**Polar metabolites in human acute myeloid leukemia cell lines (HILIC LC-MS, positive mode)**

Acute myeloid leukemia cell lines from a large cancer cell line collection were grown in suspension without treatment, washed and extracted with cold methanol. Polar metabolites were measured by targeted HILIC liquid chromatography and triple-quadrupole mass spectrometry. Each replicate is a different AML line, and the lines were grown in different media (alpha-MEM or IMDM with 10–20% fetal serum).

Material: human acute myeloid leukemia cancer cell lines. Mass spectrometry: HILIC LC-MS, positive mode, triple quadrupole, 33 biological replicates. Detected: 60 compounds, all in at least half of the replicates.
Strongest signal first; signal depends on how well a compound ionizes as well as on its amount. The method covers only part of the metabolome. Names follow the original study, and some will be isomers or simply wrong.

metabolite,seen in
Choline,33/33
Proline,33/33
Glutamic acid,33/33
CAR 2:0,33/33
Glutamine,33/33
Betaine,33/33
Creatine,33/33
Isoleucine,33/33
Leucine,33/33
Arginine,33/33
Phenylalanine,33/33
Taurine,33/33
Putrescine,33/33
Histidine,33/33
Carnitine,33/33
Gamma-butyrobetaine,33/33
Butyrylcarnitine or Isobutyrylcarnitine,29/33
Valine,33/33
Thiamine,33/33
Hydroxyproline,33/33
Lysine,33/33
Ornithine,33/33
CAR 3:0,29/33
Asparagine,33/33
Creatinine,33/33
Threonine,33/33
Alanine,33/33
Valerylcarnitine or Isovalerylcarnitine or 2-Methylbutyroylcarnitine,29/33
Pyroglutamic acid,33/33
Glycerophosphocholine,33/33
Tryptophan,33/33
Aspartic acid,33/33
Serine,33/33
Nicotinamide,33/33
GABA,33/33
Symmetric dimethylarginine or Asymmetric dimethylarginine,33/33
Methionine,33/33
Tyrosine,33/33
CAR 16:0,29/33
Dimethylglycine,30/33
Allantoin,33/33
beta-Alanine,26/33
Adenosine,33/33
CAR 18:1,29/33
2'-Deoxycytidine,33/33
CAR 3:0;DC,29/33
CAR 14:0,27/33
Citrulline,33/33
CAR 6:0,29/33
Methionine sulfoxide,32/33
Glycine,33/33
CAR 18:0,28/33
N-Carbamoyl-beta-alanine,24/33
S-Adenosylhomocysteine,29/33
Xanthosine,31/33
Serotonin,30/33
NMMA,28/33
CAR 12:0,25/33
CAR 20:4,26/33
Heptanoylcarnitine,18/33

Choline, proline, glutamate, acetylcarnitine and glutamine give the strongest signals, with betaine and creatine close behind. Signal in positive-mode electrospray depends on how well each compound ionizes, so small, poorly ionizing metabolites such as glycine rank low regardless of their true concentration. Amino acid levels partly reflect the culture medium, which differed between lines.